**Nme3 (Nucleoside diphosphate kinase 3) in Mus musculus**

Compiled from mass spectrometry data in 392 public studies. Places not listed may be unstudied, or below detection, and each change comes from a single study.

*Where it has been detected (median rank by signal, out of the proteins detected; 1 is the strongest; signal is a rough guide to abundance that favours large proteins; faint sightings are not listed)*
kidney tubules — #680 of 6100 (2 studies, 590 to 760)
peritoneal macrophages — #740 of 6800 (1 study)
J774A.1 cells — #960 of 5900 (1 study)
adipose tissue — #1200 of 6500 (1 study)
mesangial cells — #1000 of 3500 (1 study)
cultured microglia — #1600 of 7000 (1 study)
pancreatic epithelial cells — #1500 of 5400 (1 study)
right atrium — #1500 of 5500 (2 studies)
bone marrow inflammatory monocytes — #1700 of 6700 (1 study)
splenic red pulp macrophages — #1700 of 6400 (1 study)
intestinal epithelial cells — #1800 of 7300 (1 study)
small intestine epithelium — #1400 of 4200 (2 studies, 680 to 2100)
brain endothelial cells — #1400 of 4300 (5 studies, 910 to 2000)
aorta — #1400 of 4400 (3 studies, 1200 to 1800)
aortic root — #1100 of 2400 (1 study)
pancreas — #1900 of 7400 (2 studies, 1800 to 2000)
spinal cord stem cell cultures — #1600 of 4900 (1 study)
distal colon — #1800 of 6000 (1 study)
left atrium — #1700 of 5300 (2 studies, 1500 to 1900)
microglia — #1800 of 6000 (9 studies, middle half 1500 to 2000)
glomerulus — #1500 of 4200 (3 studies, 1400 to 1600)
kidney — #1700 of 5100 (25 studies, middle half 1400 to 2000)
thoracic aorta — #2100 of 7900 (1 study)
astrocytes — #2000 of 6800 (2 studies, 1400 to 2500)
alveolar type 2 cells — #1500 of 3700 (1 study)
reticulocytes — #1100 of 2000 (1 study)
retina — #1700 of 4600 (8 studies, middle half 1300 to 2200)
proximal colon — #1900 of 5900 (1 study)
alveolar macrophages — #1600 of 4000 (1 study)
glomerular endothelial cells — #1600 of 4000 (1 study)
cardiomyocytes — #1900 of 5800 (2 studies, 1600 to 2200)
spinal cord macrophages — #2300 of 8400 (1 study)
reprogrammed hepatocytes — #1600 of 3800 (1 study)
embryo — #1900 of 5400 (2 studies, 690 to 3100)
sciatic nerve — #2100 of 6700 (4 studies, 2000 to 2400)
prostate — #1500 of 3100 (2 studies, 1400 to 1500)
spinal cord — #1900 of 5300 (2 studies, 1800 to 2000)
bone marrow-derived macrophages — #2100 of 6300 (6 studies, 450 to 4000)
MIN6 cells — #2400 of 8300 (1 study)
subcutaneous adipose tissue — #2500 of 8700 (1 study)
cortex — #2200 of 6700 (1 study)
left ventricle — #1900 of 4900 (4 studies, 1300 to 2800)
ileum — #2200 of 6100 (1 study)
midbrain — #2000 of 5100 (1 study)
kidney glomerulus — #2600 of 8800 (1 study)
hypothalamus — #2200 of 6200 (6 studies, 1000 to 2900)
dorsal root ganglion macrophages — #1200 of 1900 (1 study)
visceral adipose tissue — #2700 of 8700 (1 study)
B cells — #2200 of 6000 (1 study)
heart infarct border zone — #1600 of 2900 (1 study)
right ventricle — #2100 of 4900 (3 studies, 1700 to 3000)
pancreatic cancer organoids — #2100 of 5100 (1 study)
heart — #2000 of 4400 (21 studies, middle half 1800 to 2300)
cerebral microvessels — #1400 of 2300 (1 study)
liver — #2200 of 5200 (69 studies, middle half 1800 to 2400)
small cell lung cancer cells — #2300 of 5700 (1 study)
pancreatic islets — #2600 of 7200 (4 studies, 920 to 3600)
stomach — #2700 of 7700 (3 studies, 1800 to 3400)
spleen — #2800 of 8100 (7 studies, 2000 to 3500)
subcutaneous white adipose tissue — #2400 of 6100 (3 studies, 2300 to 4400)
dorsal root ganglion — #2900 of 8800 (2 studies, 2800 to 3000)
glomeruli — #3100 of 9700 (1 study)
peritoneal exudate cells — #2100 of 4700 (1 study)
hippocampus — #2200 of 5000 (23 studies, middle half 2000 to 2800)
spleen B cells — #2400 of 5900 (2 studies, 2000 to 2800)
marginal zone B cells — #2200 of 4900 (1 study)
splenic marginal zone B cells — #2200 of 4900 (1 study)
podocytes — #2300 of 5500 (2 studies, 850 to 3800)
corpus callosum — #2300 of 5100 (2 studies, 2100 to 2400)
paw skin — #2600 of 6900 (2 studies, 2500 to 2800)
ovary — #2600 of 6900 (2 studies, 2100 to 3200)
hepatocytes — #2200 of 4900 (4 studies, 1200 to 3500)
superior mesenteric artery — #1600 of 2400 (1 study)
brainstem — #2300 of 5000 (2 studies, 1700 to 2800)
C2C12 cells — #2700 of 7200 (1 study)
colon — #2500 of 6100 (6 studies, 2300 to 4200)
calvaria — #2200 of 4600 (1 study)
brown adipose tissue — #2200 of 4700 (7 studies, 1500 to 3100)
cerebellum — #2500 of 6000 (5 studies, 1400 to 3200)
neuroblastoma tumor — #2900 of 8200 (2 studies, 2700 to 3200)
colon epithelial cells — #2500 of 5800 (4 studies, 1400 to 3500)
jejunum — #2400 of 5400 (3 studies, 1100 to 4700)
lens fiber cells — #1600 of 2300 (1 study)
naive CD8+ T cells — #2300 of 4700 (2 studies, 1700 to 2900)
sperm — #2200 of 4200 (3 studies, 1800 to 2800)
blood myeloid cells — #2600 of 6000 (1 study)
primary neurons — #3200 of 9200 (1 study)
lung — #2700 of 6300 (15 studies, middle half 1800 to 3300)
forebrain — #3000 of 7600 (1 study)
C2C12 myotubes — #2500 of 5300 (2 studies, 1400 to 3600)
neural retina — #2700 of 6200 (2 studies, 2300 to 3100)
large intestine — #2900 of 7300 (1 study)
gonadal adipose tissue — #2700 of 6400 (1 study)
cortical cultures — #2200 of 4200 (1 study)
circle of Willis — #2200 of 4000 (1 study)
Y1 cells — #2000 of 3400 (1 study)
liver-recruited macrophages — #2400 of 4600 (1 study)
intestinal organoids — #2600 of 5300 (2 studies, 2500 to 2700)
nucleus accumbens — #2600 of 5400 (1 study)
inhibitory forebrain neurons — #2200 of 3800 (1 study)
thalamus — #3400 of 8800 (1 study)
hippocampal neurons — #3100 of 7300 (2 studies, 2300 to 3800)
RAW264.7 cells — #2600 of 5100 (4 studies, 1800 to 3400)
intestine — #3200 of 7600 (3 studies, 1300 to 4600)
quadriceps muscle — #2300 of 4000 (1 study)
brain — #2800 of 5900 (30 studies, middle half 2100 to 3200)
spermatocytes — #3000 of 7000 (1 study)
peritoneal mast cells — #2500 of 4700 (1 study)
preosteoclasts — #2800 of 5600 (1 study)
bone marrow — #3300 of 7600 (2 studies, 3200 to 3300)
striatum — #2800 of 5400 (6 studies, 2200 to 3200)
Paneth cells — #2600 of 4600 (1 study)
pelvis — #3000 of 6100 (1 study)
olfactory bulb — #2700 of 4800 (2 studies, 1600 to 3800)
cerebral cortex — #3200 of 6300 (11 studies, middle half 2400 to 3700)
MEF cells — #2900 of 5100 (1 study)
heart left ventricle — #2900 of 5000 (3 studies, 2200 to 3200)
cultured hippocampal neurons — #2700 of 4400 (1 study)
colon epithelium (Mus musculus with Citrobacter rodentium) — #3200 of 6300 (1 study)
submandibular gland — #2500 of 3900 (1 study)
cortical cultures (Mus musculus with Human alphaherpesvirus 1) — #2600 of 4100 (1 study)
cortical neurons — #3300 of 6500 (2 studies, 2800 to 3900)
small intestine — #3400 of 6900 (1 study)
forebrain excitatory neurons — #2800 of 4700 (1 study)
Paneth cells (Mus musculus with Salmonella enterica) — #2800 of 4600 (1 study)
sublingual gland — #2600 of 3900 (1 study)
CD4+ T cells — #3600 of 7100 (6 studies, 1900 to 4100)
prefrontal cortex — #3000 of 5100 (3 studies, 1300 to 4100)
epididymal white adipose tissue — #3300 of 5900 (2 studies, 2600 to 4000)
thymus — #3900 of 7900 (2 studies, 3400 to 4300)
forearm bone — #3500 of 6400 (1 study)
kidney medullary cells — #2800 of 4200 (1 study)
hematopoietic progenitor cells — #3600 of 6600 (1 study)
spinal cord neural stem cells — #3300 of 5400 (1 study)
immortalized bone marrow-derived macrophages — #3500 of 6300 (1 study)
skeletal muscle — #3000 of 4600 (1 study)
CD8+ T cells — #3700 of 6900 (6 studies, 2100 to 5000)
bone marrow monocytes — #2900 of 4200 (1 study)
activated B cells — #4000 of 7800 (2 studies, 3400 to 4600)
femur — #3600 of 6200 (1 study)
BV-2 cells — #4100 of 8100 (1 study)
soleus muscle — #3200 of 4800 (1 study)
anterior presomitic mesoderm — #4000 of 7500 (1 study)
hepatoma cells — #4400 of 8600 (1 study)
spermatogonia — #4100 of 7300 (1 study)
lung fibroblasts — #4000 of 7100 (1 study)
embryonic stem cells — #3900 of 6600 (8 studies, middle half 3400 to 4200)
Hepa 1-6 cells — #4200 of 7800 (1 study)
round spermatids — #4100 of 7000 (1 study)
somites — #4200 of 7500 (1 study)
LM3 cells — #3800 of 5800 (1 study)
IMG microglial cells — #4400 of 7700 (2 studies, 3700 to 5000)
testis — #4400 of 7800 (4 studies, 3400 to 4900)
posterior presomitic mesoderm — #4300 of 7400 (1 study)
gonadal white adipocytes — #4400 of 7600 (1 study)
mIMCD3 cells — #3700 of 5400 (1 study)
Th2 cells — #4300 of 7100 (1 study)
lung tumor — #3800 of 5500 (1 study)
AML cells — #3900 of 5600 (1 study)
B16-F10 cells — #4500 of 7400 (1 study)
T cells — #4100 of 6100 (3 studies, 2000 to 5200)
cortical astrocytes — #4400 of 6500 (1 study)
blood progenitor cells — #5000 of 8300 (1 study)

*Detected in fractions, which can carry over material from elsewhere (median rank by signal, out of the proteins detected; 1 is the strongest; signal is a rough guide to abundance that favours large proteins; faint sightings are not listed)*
retina photoreceptor segments, photoreceptor segments — #660 of 3000 (1 study)
brain microvessels, microvascular fragments — #1300 of 9100 (1 study)
heart left ventricle, soluble fraction — #910 of 3800 (1 study)
kidney, nuclear extract — #1700 of 7200 (1 study)
bone marrow, membranes — #2100 of 8500 (1 study)
liver, nuclear extract — #1900 of 6500 (1 study)
gonadal white adipocytes, culture medium — #2000 of 6900 (1 study)
lung, nuclear extract — #2200 of 7400 (1 study)

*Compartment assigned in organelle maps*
mitochondrion — cortical neurons, primary neurons

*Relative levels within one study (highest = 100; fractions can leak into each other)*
podocytes 100, mesangial cells 80, glomerular endothelial cells 40
kidney 100, lung 28, thymus 17
cultured microglia 100, microglia 78, BV-2 cells 10

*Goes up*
4 weeks vs 1 week of age [brain of C57BL/6J mice]: 1.6-fold (n=9)
50 nM rapamycin (40 h) vs DMSO in Elp3 knockout cells [mouse EPP2 pancreatic cancer cells with doxycycline-induced Cas9]: 3.7-fold (n=5)
72 h vs 0 h [mouse embryonic stem cell-derived gastruloids]: 1.5-fold (n=3)
120 h vs 0 h [mouse embryonic stem cell-derived gastruloids]: 1.6-fold (n=3)
48 h vs 0 h [mouse embryonic stem cell-derived gastruloids]: 1.6-fold (n=3)
96 h vs 0 h [mouse embryonic stem cell-derived gastruloids]: 1.8-fold (n=3)
heterozygous Chchd10 mutant knock-in vs wild type [heart tissue of mice]: 1.5-fold (n=4)
4 weeks vs 1 week of age [kidney of C57BL/6J mice]: 1.9-fold (n=10)
postnatal day 30 vs postnatal day 1, wild type [whole lenses of postnatal day 30 C57BL/6J mice vs whole lenses of postnatal day 1 C57BL/6J mice]: 2.4-fold (n=3)
NPLC0393 vs no NPLC0393, both with CCl4 [liver of male C57BL/6 mice]: 1.5-fold (n=3)
lean-mouse adipocyte EVs (ultracentrifugation) vs vehicle [SILAC heavy-labelled mouse MIN6 insulinoma cells]: 2-fold (n=4)
p300/CBP double knockout (day 5) vs wild type [tibialis anterior skeletal muscle of adult mice]: 1.4-fold (n=3)

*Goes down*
LPS + IL-4 stimulation vs naive [primary B cells from mouse lymph nodes, activated in culture]: 2.4-fold (n=3)
activated vs naive [primary B cells from mouse lymph nodes]: 1.7-fold (n=3)
LPS and IL-4 (24 h) vs naive [CD19+ B cells sorted from lymph nodes of adult C57BL/6 mice]: 1.5-fold (n=3)
anti-CD40 + IL-4 (40 h) vs naive [B cells purified from lymph nodes of adult C57BL/6 mice]: 2.4-fold (n=3)
anti-IgM (40 h) vs naive [B cells purified from lymph nodes of adult C57BL/6 mice]: 3.1-fold (n=3)
anti-IgM + anti-CD40 (40 h) vs naive [B cells purified from lymph nodes of adult C57BL/6 mice]: 5.1-fold (n=3)
anti-IgM + anti-CD40 + IL-4 (40 h) vs naive [B cells purified from lymph nodes of adult C57BL/6 mice]: 4.7-fold (n=3)
anti-IgM + IL-4 (40 h) vs naive [B cells purified from lymph nodes of adult C57BL/6 mice]: 3.3-fold (n=3)
leukemia with heterozygous mutant IL7R vs control pro/pre-B cells [sorted CD45-intermediate B220-intermediate IgM-negative pro- and pre-B cell precursors from bone marrow of mice]: 2.1-fold (n=3)
leukemia with homozygous mutant IL7R vs control pro/pre-B cells [sorted CD45-intermediate B220-intermediate IgM-negative pro- and pre-B cell precursors from bone marrow of mice]: 1.7-fold (n=3)
diet-induced obesity (high-fat diet) vs normal chow control [brown adipose tissue of adult male C57BL/6J mice]: 1.6-fold (n=6)
CD3/CD28 stimulation for 48 h vs not stimulated, Foxk1 knockout [CD8+ T cells from wild-type mice]: 2.3-fold (n=4)
wild-type C. rodentium-attached cells (6 dpi) vs uninfected [EpCAM+ colonic epithelial cells sorted from distal colon of C57BL/6 mice]: 2.7-fold (n=3)
CRM12 C. rodentium-attached cells (6 dpi) vs uninfected [EpCAM+ colonic epithelial cells sorted from distal colon of C57BL/6 mice]: 2.1-fold (n=3)
Usp30 knockout vs wild type, IL-2 maintained [in vitro activated cytotoxic T lymphocytes from mouse, maintained in IL-2]: 2.4-fold (n=4)
Usp30 knockout vs wild type, both restimulated with anti-CD3 for 4.5 h [in vitro activated cytotoxic T lymphocytes from mouse, maintained in IL-2]: 2.3-fold (n=4)
Usp30 knockout vs wild type, both restimulated with anti-CD3 for 4.5 h plus cycloheximide [in vitro activated cytotoxic T lymphocytes from mouse, maintained in IL-2]: 2.8-fold (n=4)
Rbm20 R636Q knock-in vs wild type [NP-40 soluble fraction of left ventricles of 14-17 week old mice]: 1.3-fold (n=6)
LPS (24 h) vs untreated, in Kdm5b knockout cells [immortalized adult-derived mouse microglial (IMG) cells]: 1.8-fold (n=3)
wild-type Citrobacter rodentium infection vs uninfected [intestinal epithelial cells isolated from the colon of mice]: 1.7-fold (n=2)
unilateral ureteral obstruction vs sham operation [kidney of adult mice]: 2.5-fold (n=5)
CCl4 vs olive oil control [liver of male C57BL/6 mice]: 1.4-fold (n=3)
LPS vs saline control [lung of adult male C57BL/6 mice]: 1.7-fold (n=3)
LPS plus insulin vs saline control [lung of adult male C57BL/6 mice]: 1.7-fold (n=3)
IL-4 and IL-33 vs untreated [cultured primary mouse mast cells]: 1.7-fold (n=4)
24 h activation with anti-CD3/CD28 vs resting, young mice [naive CD4+ T cells purified from spleens of mice]: 1.6-fold (n=3)
smooth muscle-specific LRP1 knockout vs wild type [superior mesenteric artery of 14-week-old mice]: quantified only in wild type (n=4)

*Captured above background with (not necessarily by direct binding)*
photocatalyst CAT-S labeling vs no-catalyst control [streptavidin pull-downs of mitochondrial proximity-labeled proteins from dissociated kidney cells of healthy C57BL/6 mice]: 3.1-fold (n=3)

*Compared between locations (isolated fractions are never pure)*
isolated brain endothelial cells vs full brain tissue [Mus musculus]: 2.7-fold higher (n=4)
dorsal spinal cord vs dorsal root ganglia [Mus musculus]: 1.8-fold higher (n=6)
kidney vs brain [Mus musculus]: 1.9-fold higher (n=2)
kidney vs brain [Mus musculus]: 1.5-fold higher (n=2)
kidney vs liver, ZT10 [Mus musculus nuclear extract]: 1.9-fold higher (n=3)
lung vs kidney [Mus musculus]: 4.1-fold lower (n=3)
mesangial cells vs endothelial cells [Mus musculus]: 2-fold higher (n=5)
pDC vs cDC1 [Mus musculus]: 4.5-fold higher (n=4)
pDC vs cDC2 [Mus musculus]: 2.6-fold higher (n=4)
podocytes vs endothelial cells [Mus musculus]: 2.5-fold higher (n=5)
outer nuclear layer vs photoreceptor segments, in control mice [Mus musculus]: 3.5-fold lower (n=6)
right atrium vs right ventricle [heart tissue of mice]: 1.8-fold higher (n=3)